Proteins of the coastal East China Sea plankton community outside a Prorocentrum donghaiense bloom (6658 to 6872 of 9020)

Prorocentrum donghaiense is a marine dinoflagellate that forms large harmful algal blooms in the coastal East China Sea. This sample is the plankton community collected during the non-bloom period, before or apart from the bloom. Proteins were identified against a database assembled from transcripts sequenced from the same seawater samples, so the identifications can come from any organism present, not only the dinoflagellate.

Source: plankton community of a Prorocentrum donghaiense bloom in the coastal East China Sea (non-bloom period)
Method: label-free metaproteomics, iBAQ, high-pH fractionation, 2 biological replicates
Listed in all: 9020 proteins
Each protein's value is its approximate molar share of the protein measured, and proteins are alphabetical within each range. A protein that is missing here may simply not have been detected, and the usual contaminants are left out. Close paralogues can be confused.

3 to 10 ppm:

| gene or accession | name | organism |
| --- | --- | --- |
| CL11001.Contig1_All | 1-804 84 2495 hypothetical protein SORBIDRAFT_01g004840 | Sorghum bicolor |
| CL13997.Contig11_All | 1-179 2 538 hypothetical protein THAOC_04758 | Thalassiosira oceanica |
| CL14787.Contig1_All | 1-171 80 592 predicted protein | Thalassiosira pseudonana |
| CL1531.Contig10_All | 1-113 1 339 40S ribosomal protein S10 | Karlodinium veneficum |
| CL156.Contig2_All | 1-310 84 1013 expressed unknown protein | Ectocarpus siliculosus |
| CL15891.Contig1_All | 1-157 274 744 hypothetical protein SPRG_06176 | Saprolegnia parasitica |
| CL16676.Contig1_All | 1-784 481 2832 predicted protein | Bathycoccus prasinos |
| CL16936.Contig7_All | 1-273 183 1001 PREDICTED: aldehyde dehydrogenase family 3 member I1, chloroplastic-like | Vitis vinifera |
| CL18998.Contig2_All | 1-385 186 1340 hypothetical protein THAOC_31606 | Thalassiosira oceanica |
| CL19966.Contig2_All | 1-204 121 732 PREDICTED: diacylglycerol kinase A-like | Cucumis sativus |
| CL20207.Contig3_All | 1-867 118 2718 flagellar associated protein | Chlamydomonas reinhardtii |
| CL2071.Contig2_All |  | Brassica napus |
| CL21236.Contig4_All | 1-315 319 1263 AGC/PKA protein kinase | Aphanomyces invadans |
| CL2138.Contig2_All | 1-464 1010 2401 DEAD box helicase | Ectocarpus siliculosus |
| CL21779.Contig1_All |  |  |
| CL21990.Contig4_All | 1-946 68 2905 PREDICTED: zinc-metallopeptidase, peroxisomal | Nicotiana tomentosiformis |
| CL2221.Contig6_All |  |  |
| CL22634.Contig1_All | 1-186 102 659 hypothetical protein THAOC_09841 | Thalassiosira oceanica |
| CL2292.Contig4_All | 1-361 34 1116 hypothetical protein SPRG_02985 | Saprolegnia parasitica |
| CL23386.Contig1_All | 1-249 149 895 hypothetical protein EMIHUDRAFT_98324 | Emiliania huxleyi |
| CL2374.Contig1_All | 1-622 57 1922 ABC transporter, conserved site | Ostreococcus tauri |
| CL24377.Contig3_All | 1-778 67 2400 hypothetical protein CHLREDRAFT_136100 | Chlamydomonas reinhardtii |
| CL25532.Contig1_All | 1-431 183 1475 predicted protein | Physcomitrella patens |
| CL2704.Contig4_All |  |  |
| CL28050.Contig1_All | 1-352 89 1144 hypothetical protein THAPSDRAFT_997 | Thalassiosira pseudonana |
| CL281.Contig16_All | 1-314 71 1012 hypothetical protein EMIHUDRAFT_434648 | Emiliania huxleyi |
| CL29281.Contig2_All | 1-492 162 1637 Aspartyl-tRNA Synthetase | Ectocarpus siliculosus |
| CL2945.Contig2_All | 1-313 5 943 hypothetical protein SPRG_02985 | Saprolegnia parasitica |
| CL29982.Contig1_All | 1-263 88 876 hypothetical protein THAOC_08397 | Thalassiosira oceanica |
| CL31800.Contig1_All | 1-238 1 714 hypothetical protein GUITHDRAFT_97915 | Guillardia theta |
| CL32378.Contig1_All | 1-759 158 2434 hypothetical protein F444_20493 | Phytophthora parasitica |
| CL3318.Contig3_All |  |  |
| CL33736.Contig1_All | 1-183 301 849 1-acyl-sn-glycerol-3-phosphate acyltransferase | Ectocarpus siliculosus |
| CL33846.Contig1_All | 1-303 1 909 carboxyl-terminal protease | Thalassiosira pseudonana |
| CL3418.Contig6_All | 1-679 95 2131 hypothetical protein AURANDRAFT_58809 | Aureococcus anophagefferens |
| CL34197.Contig2_All | 1-259 1 777 hypothetical protein MIMGU_mgv1a007412mg | Erythranthe guttata |
| CL34579.Contig2_All | 1-86 3 260 ribosomal protein S3a | Karlodinium veneficum |
| CL35127.Contig1_All | 1-988 92 3055 hypothetical protein SDRG_00384 | Saprolegnia diclina |
| CL35715.Contig3_All | 1-283 535 1383 hypothetical protein AURANDRAFT_70874 | Aureococcus anophagefferens |
| CL35805.Contig2_All | 1-457 190 1560 PREDICTED: myosin-10 | Eucalyptus grandis |
| CL36249.Contig4_All | 1-440 312 1631 putative nitric oxide dioxygenase | Emiliania huxleyi |
| CL36335.Contig3_All | 1-648 201 2144 v-type h-atpase | Thalassiosira pseudonana |
| CL36344.Contig5_All | 1-255 59 823 conserved unknown protein | Ectocarpus siliculosus |
| CL3649.Contig7_All | 1-761 87 2369 hypothetical protein AURANDRAFT_19426 | Aureococcus anophagefferens |
| CL37099.Contig3_All |  |  |
| CL380.Contig13_All | 1-788 1 2364 hypothetical protein GUITHDRAFT_160160 | Guillardia theta |
| CL39268.Contig1_All | 1-295 2 886 predicted protein | Phaeodactylum tricornutum |
| CL404.Contig3_All | 1-348 103 1146 predicted protein | Micromonas sp. RCC299 |
| CL41003.Contig1_All | 1-261 210 992 short-chain dehydrogenase/reductase SDR | Guillardia theta |
| CL42549.Contig1_All |  |  |
| CL42837.Contig2_All | 1-268 175 978 hypothetical protein GUITHDRAFT_88647 | Guillardia theta |
| CL43131.Contig2_All | 1-230 31 720 hypothetical protein THAOC_08028 | Thalassiosira oceanica |
| CL43590.Contig2_All | 1-439 70 1386 hypothetical protein AURANDRAFT_66354 | Aureococcus anophagefferens |
| CL44059.Contig1_All | 1-310 207 1136 PREDICTED: activating signal cointegrator 1 complex subunit 1 isoform X4 | Solanum lycopersicum |
| CL45163.Contig1_All | 1-570 175 1884 sodium phosphate cotransporter, Na/Pi cotransport system protein | Thalassiosira pseudonana |
| CL45609.Contig1_All | 1-269 17 823 hypothetical protein THAOC_17719 | Thalassiosira oceanica |
| CL45654.Contig2_All_1 |  |  |
| CL46705.Contig1_All | 1-292 15 890 hypothetical protein GUITHDRAFT_74611, partial | Guillardia theta |
| CL46966.Contig2_All | 1-312 87 1022 DUF1244/molybdenum cofactor synthesis fusion protein | Micromonas sp. RCC299 |
| CL47567.Contig4_All |  |  |
| CL48982.Contig1_All | 1-589 263 2029 predicted protein | Micromonas sp. RCC299 |
| CL49127.Contig1_All | 1-147 153 593 predicted protein | Thalassiosira pseudonana |
| CL51972.Contig1_All | 1-197 104 694 G-strand telomere-binding protein | Prorocentrum minimum |
| CL52796.Contig2_All | 1-142 226 651 conserved unknown protein | Ectocarpus siliculosus |
| CL56688.Contig3_All | 1-511 398 1930 mitochondrial succinate dehydrogenase flavoprotein-like protein 1, partial | Karlodinium veneficum |
| CL58056.Contig9_All | 1-342 92 1117 glyceraldehyde-3-phosphate dehydrogenase | Pfiesteria piscicida |
| CL58385.Contig1_All | 1-653 192 2150 hypothetical protein F442_12761 | Phytophthora parasitica |
| CL59539.Contig2_All | 1-595 285 2069 unnamed protein product | Blastocystis hominis |
| CL61554.Contig3_All | 1-127 2 382 peroxiredoxin, bacteria-like protein | Micromonas pusilla |
| CL61698.Contig1_All | 1-363 33 1121 chloroplast ferredoxin NADP oxidoreductase | Guillardia theta |
| CL63208.Contig1_All | 1-260 902 1681 hypothetical protein EMIHUDRAFT_453828 | Emiliania huxleyi |
| CL63447.Contig2_All | 1-371 10 1122 CCR4-NOT transcription complex subunit 7/8 | Nannochloropsis gaditana |
| CL63715.Contig2_All |  | Crypthecodinium cohnii |
| CL64488.Contig2_All | 1-291 111 983 RNA-binding protein | Emiliania huxleyi |
| CL65421.Contig2_All | 1-684 67 2118 formaldehyde dehydrogenase/S-formylglutathione hydrolase | Micromonas pusilla |
| CL68188.Contig5_All | 1-660 70 2049 hypothetical protein COCSUDRAFT_61298 | Coccomyxa subellipsoidea |
| CL68338.Contig2_All | 1-220 34 693 plastocyanin | Thalassiosira oceanica |
| CL6873.Contig2_All |  |  |
| CL727.Contig3_All | 1-473 77 1495 V-type proton ATPase subunit B, isoform | Aphanomyces invadans |
| CL7501.Contig3_All |  | Brassica napus |
| CL8411.Contig3_All | 1-518 72 1625 delta-cop | Chlamydomonas reinhardtii |
| TKRP125 | 1-559 313 1989 125 kDa kinesin-related protein | Nicotiana tabacum |
| Unigene100579_All | 1-288 374 1237 hypothetical protein CHLNCDRAFT_52464 | Chlorella variabilis |
| Unigene101663_All | 1-388 2 1165 plastid protein NAP50 | Alexandrium affine |
| Unigene102256_All | 1-101 86 388 histone-like protein | Noctiluca scintillans |
| Unigene102302_All | 1-341 2 1024 uncharacterized protein LOC100274491 | Zea mays |
| Unigene103946_All | 1-330 191 1180 hypothetical protein AURANDRAFT_23053 | Aureococcus anophagefferens |
| Unigene104631_All | 1-219 62 718 hypothetical protein PHYSODRAFT_353483 | Phytophthora sojae |
| Unigene104686_All | 1-383 44 1192 predicted protein | Thalassiosira pseudonana |
| Unigene110110_All | 1-350 39 1088 chloroplast sedoheptulose- -bisphosphatase | Nannochloropsis gaditana |
| Unigene110922_All | 1-170 101 610 cyclophilin-like protein | Pfiesteria piscicida |
| Unigene114121_All | 1-211 12 644 peptidyl-prolyl cis-trans isomerase | Nannochloropsis gaditana |
| Unigene118598_All | 1-788 146 2509 hypothetical protein COCSUDRAFT_27748 | Coccomyxa subellipsoidea |
| Unigene119350_All | 1-425 3 1277 26S protease regulatory subunit 6A-A | Phytophthora infestans |
| Unigene119812_All | 1-305 724 1638 unnamed protein product | Chondrus crispus |
| Unigene119842_All | 1-524 150 1721 predicted protein | Physcomitrella patens |
| Unigene120671_All |  |  |
| Unigene123185_All | 1-178 67 600 hypothetical protein SPRG_12356 | Saprolegnia parasitica |
| Unigene124927_All |  |  |
| Unigene126933_All |  |  |
| Unigene126941_All | 1-295 85 969 hypothetical protein EMIHUDRAFT_233559 | Emiliania huxleyi |
| Unigene12704_All | 1-601 231 2033 unnamed product | Ostreococcus tauri |
| Unigene127317_All |  |  |
| Unigene127708_All | 1-662 46 2031 heat shock 70 kDa protein | Phytophthora infestans |
| Unigene12918_All |  |  |
| Unigene129381_All | 1-237 35 745 hypothetical protein EMIHUDRAFT_219695 | Emiliania huxleyi |
| Unigene131961_All | 1-106 2 319 vacuolar proton pump D subunit | Thalassiosira pseudonana |
| Unigene134513_All | 1-161 30 512 RL17, ribosomal protein 17-like 60S large ribosomal subunit | Thalassiosira pseudonana |
| Unigene135586_All |  |  |
| Unigene136585_All | 1-208 80 703 predicted protein | Thalassiosira pseudonana |
| Unigene137640_All | 1-285 103 957 delta carbonic anhydrase 1, partial | Lingulodinium polyedrum |
| Unigene139485_All | 1-419 77 1333 hypothetical protein EMIHUDRAFT_463457 | Emiliania huxleyi |
| Unigene139969_All | 1-227 12 692 predicted protein | Micromonas pusilla |
| Unigene1454_All | 1-478 185 1618 predicted protein | Physcomitrella patens |
| Unigene154011_All | 1-243 9 737 hypothetical protein Naga_100008g47 | Nannochloropsis gaditana |
| Unigene158418_All | 1-411 16 1248 unnamed protein product | Triticum aestivum |
| Unigene160603_All | 1-396 69 1256 hypothetical protein AURANDRAFT_60041 | Aureococcus anophagefferens |
| Unigene162429_All |  |  |
| Unigene162908_All |  |  |
| Unigene163092_All | 1-183 28 576 PREDICTED: N-alpha-acetyltransferase 50 | Brachypodium distachyon |
| Unigene163993_All |  |  |
| Unigene164827_All | 1-438 80 1393 methionine adenosyltransferase, partial | Eutreptiella gymnastica |
| Unigene165711_All | 1-241 35 757 predicted protein | Thalassiosira pseudonana |
| Unigene167838_All |  | Oryza sativa |
| Unigene168649_All | 1-115 38 382 60S ribosomal protein L31 | Aphanomyces astaci |
| Unigene172244_All | 1-276 104 931 hypothetical protein THAOC_35737 | Thalassiosira oceanica |
| Unigene1724_All | 1-364 147 1238 hypothetical protein JCGZ_14616 | Jatropha curcas |
| Unigene176401_All | 1-399 80 1276 hypothetical protein AURANDRAFT_71534 | Aureococcus anophagefferens |
| Unigene177074_All | 1-296 327 1214 Fructose-1,6-bisphosphatase aldolase | Thalassiosira pseudonana |
| Unigene177686_All | 1-204 303 914 hypothetical protein GUITHDRAFT_132065 | Guillardia theta |
| Unigene178579_All | 1-336 102 1109 hypothetical protein AURANDRAFT_66506 | Aureococcus anophagefferens |
| Unigene179114_All | 1-315 155 1099 chloroplast ascorbate peroxidase | Karlodinium veneficum |
| Unigene180162_All | 1-134 103 504 calmodulin isoform 1 | Galdieria sulphuraria |
| Unigene181336_All | 1-175 171 695 hypothetical protein AURANDRAFT_26604 | Aureococcus anophagefferens |
| Unigene181486_All | 1-131 134 526 predicted protein | Thalassiosira pseudonana |
| Unigene182110_All | 1-298 145 1038 predicted protein | Phaeodactylum tricornutum |
| Unigene184880_All |  |  |
| Unigene191733_All |  |  |
| Unigene195645_All | 1-256 28 795 RS3A, ribosomal protein 3A 40S small ribosomal subunit | Thalassiosira pseudonana |
| Unigene2032_All | 1-205 160 774 predicted protein | Thalassiosira pseudonana |
| Unigene20693_All | 1-266 4 801 chloroplast acetolactate synthase | Heterocapsa triquetra |
| Unigene21404_All | 1-952 133 2988 hypothetical protein EMIHUDRAFT_74243, partial | Emiliania huxleyi |
| Unigene22181_All | 1-379 196 1332 hypothetical protein SELMODRAFT_63506, partial | Selaginella moellendorffii |
| Unigene22553_All | 1-267 182 982 hypothetical protein AURANDRAFT_19422 | Aureococcus anophagefferens |
| Unigene23183_All | 1-290 3 872 hypothetical protein AURANDRAFT_55105 | Aureococcus anophagefferens |
| Unigene23943_All | 1-390 7 1176 PREDICTED: calreticulin | Solanum lycopersicum |
| Unigene266074_All |  |  |
| Unigene282214_All | 1-443 15 1343 hypothetical protein GUITHDRAFT_96974 | Guillardia theta |
| Unigene283884_All |  |  |
| Unigene3015_All |  |  |
| Unigene319722_All | 1-94 3 284 mitochondrial ubiquinol cytochrome c oxidoreductase core beta subunit-like protein 5 | Karlodinium veneficum |
| Unigene320641_All | 1-192 81 656 predicted protein | Thalassiosira pseudonana |
| Unigene331425_All | 1-187 2 562 ATP synthase CF1 delta chain chloroplast precursor | Micromonas pusilla |
| Unigene33465_All |  | Symbiodinium microadriaticum |
| Unigene356457_All |  |  |
| Unigene362_All | 1-338 534 1547 chloroplast soluble peridinin-chlorophyll a-binding protein precursor | Symbiodinium microadriaticum |
| Unigene367629_All |  |  |
| Unigene380838_All | 1-143 26 454 importin beta-3, putative | Ricinus communis |
| Unigene38316_All | 1-188 2 565 hypothetical protein AURANDRAFT_78109 | Aureococcus anophagefferens |
| Unigene39512_All | 1-564 9 1700 unnamed protein product | Blastocystis hominis |
| Unigene395187_All | 1-237 10 720 hypothetical protein EMIHUDRAFT_98334 | Emiliania huxleyi |
| Unigene39789_All | 1-997 115 3105 hypothetical protein GUITHDRAFT_155429 | Guillardia theta |
| Unigene39847_All | 1-96 114 401 histone-like protein | Noctiluca scintillans |
| Unigene40216_All | Myosin-10 | Arabidopsis thaliana |
| Unigene40653_All | 1-464 13 1404 predicted protein | Micromonas sp. RCC299 |
| Unigene40769_All | 1-323 720 1688 hypothetical protein H310_02814 | Aphanomyces invadans |
| Unigene409106_All | 1-314 21 962 predicted protein | Phaeodactylum tricornutum |
| Unigene41069_All | 1-327 41 1021 protein phosphatase 1, catalytic subunit, partial | Nannochloropsis gaditana |
| Unigene421067_All | 1-218 72 725 hypothetical protein GUITHDRAFT_104220 | Guillardia theta |
| Unigene427155_All | 1-295 141 1025 hypothetical protein THAOC_02488 | Thalassiosira oceanica |
| Unigene42905_All | 1-573 53 1771 predicted protein | Physcomitrella patens |
| Unigene431754_All | 1-319 29 985 phosphoglycerate kinase | Thalassiosira pseudonana |
| Unigene43396_All | 1-200 271 870 hypothetical protein EMIHUDRAFT_423428 | Emiliania huxleyi |
| Unigene44020_All |  |  |
| Unigene444445_All | 1-666 34 2031 predicted protein | Hordeum vulgare |
| Unigene45950_All | 1-192 189 764 hypothetical protein AURANDRAFT_14688, partial | Aureococcus anophagefferens |
| Unigene460031_All | 1-786 129 2486 hypothetical protein H310_02601 | Aphanomyces invadans |
| Unigene460337_All |  |  |
| Unigene461173_All | 1-238 25 738 PREDICTED: 40S ribosomal protein S2-4-like | Brachypodium distachyon |
| Unigene479457_All | 1-290 4 873 predicted protein | Thalassiosira pseudonana |
| Unigene519604_All |  |  |
| Unigene520749_All_1 |  |  |
| Unigene539932_All | 1-190 7 576 predicted protein | Micromonas sp. RCC299 |
| Unigene557198_All | 1-198 33 626 predicted protein | Thalassiosira pseudonana |
| Unigene5628_All | 1-141 146 568 thioredoxin f | Phaeodactylum tricornutum |
| Unigene59829_All | 1-284 91 942 predicted protein | Physcomitrella patens |
| Unigene60145_All | 1-272 74 889 hypothetical protein EMIHUDRAFT_215122 | Emiliania huxleyi |
| Unigene60308_All | 1-381 334 1476 hypothetical protein AURANDRAFT_60550 | Aureococcus anophagefferens |
| Unigene60490_All | 1-1196 176 3763 predicted protein | Phaeodactylum tricornutum |
| Unigene60566_All | 1-272 158 973 hypothetical protein EMIHUDRAFT_452602 | Emiliania huxleyi |
| Unigene61129_All | 1-1004 40 3051 hypothetical protein PPTG_01506 | Phytophthora parasitica |
| Unigene61171_All | 1-963 77 2965 hypothetical protein AALP_AA8G495400 | Arabis alpina |
| Unigene6215_All | 1-179 81 617 hypothetical protein EMIHUDRAFT_200040 | Emiliania huxleyi |
| Unigene63078_All | 1-100 29 328 histone H4 | Chlamydomonas reinhardtii |
| Unigene6557_All | 1-342 187 1212 hypothetical protein H310_07080 | Aphanomyces invadans |
| Unigene66042_All | 1-190 51 620 hypothetical protein GUITHDRAFT_164389 | Guillardia theta |
| Unigene663504_All | 1-183 9 557 predicted protein | Phaeodactylum tricornutum |
| Unigene68579_All | 1-219 67 723 PREDICTED: V-type proton ATPase subunit E2-like isoform X1 | Glycine max |
| Unigene69026_All |  |  |
| Unigene69940_All |  |  |
| Unigene71182_All | 1-125 71 445 conserved hypothetical protein | Phytophthora infestans |
| Unigene73695_All |  |  |
| Unigene78679_All | 1-415 96 1340 hypothetical protein THAOC_23815 | Thalassiosira oceanica |
| Unigene79604_All | 1-319 18 974 succinate-coa ligase | Micromonas sp. RCC299 |
| Unigene79861_All | 1-261 5 787 hypothetical protein EMIHUDRAFT_105039 | Emiliania huxleyi |
| Unigene80284_All | 1-205 123 737 Light harvesting complex protein | Ectocarpus siliculosus |
| Unigene81311_All | 1-275 325 1149 hypothetical protein AURANDRAFT_65313 | Aureococcus anophagefferens |
| Unigene82783_All | 1-111 73 405 predicted protein | Physcomitrella patens |
| Unigene83493_All | 1-601 103 1905 predicted protein | Ostreococcus lucimarinus |
| Unigene84699_All | 1-384 76 1227 unnamed protein product | Blastocystis hominis |
| Unigene85235_All | 1-325 78 1052 hypothetical protein EMIHUDRAFT_232505 | Emiliania huxleyi |
| Unigene86573_All |  |  |
| Unigene86605_All | 1-419 44 1300 predicted protein | Thalassiosira pseudonana |
| Unigene95877_All |  |  |
| Unigene99098_All | 1-399 55 1251 mitochondrial ATP synthase F1 alpha subunit-like protein 1 | Karlodinium veneficum |